== KANK1 KN motif and ankyrin repeat domains 1, Bos taurus ==

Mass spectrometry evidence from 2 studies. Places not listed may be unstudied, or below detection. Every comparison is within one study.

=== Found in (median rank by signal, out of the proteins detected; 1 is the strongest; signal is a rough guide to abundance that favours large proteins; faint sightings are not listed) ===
• anterior pituitary — #1700 of 3800 (1 study)
• myoblasts — #3000 of 4800 (1 study)

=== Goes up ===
• primary bovine myoblast lines derived from skeletal muscle and expanded in culture; conventional differentiation medium vs undifferentiated myoblasts in myoblast medium: 1.4-fold (n=2)